# Arabidopsis thaliana At2g41900 Zinc finger CCCH domain-containing protein 30

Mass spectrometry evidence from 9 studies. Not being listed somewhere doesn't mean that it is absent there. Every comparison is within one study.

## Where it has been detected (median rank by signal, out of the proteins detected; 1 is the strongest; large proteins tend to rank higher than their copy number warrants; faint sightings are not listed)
• whole plant; #4500 of 10000 (1 study)
• seedling; #3800 of 6300 (3 studies, 2900 to 3800)

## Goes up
• pNHP1 line vs wild type, in leaves of 28-day-old Arabidopsis thaliana plants: 1.5x (n=3)
• pNHP2 line vs wild type, in leaves of 28-day-old Arabidopsis thaliana plants: 2.2x (n=3)

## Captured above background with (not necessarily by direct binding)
• MKK1-TurboID pull-down vs TurboID alone, in streptavidin-enriched biotinylated proteins from aerial parts of estradiol-induced transgenic Arabidopsis thaliana plants: 14x (n=3)
• BIN2-YFP-TurboID vs YFP-YFP-TurboID proximity labeling, in transgenic Arabidopsis thaliana seedlings expressing TurboID fusions, grown 16 days on 14N or 15N medium: 19x (n=2)
• RSB-TurboID pull-down vs YFP-TurboID control, in streptavidin pull-downs from biotin-treated Arabidopsis thaliana seedlings expressing TurboID fusions: 2.4x (n=3)

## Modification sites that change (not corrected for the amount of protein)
• S566 and/or S569 phosphorylation (P93755): phosphate vs phosphate-starved, in Arabidopsis thaliana suspension cell cultures: 4.7x higher (n=4)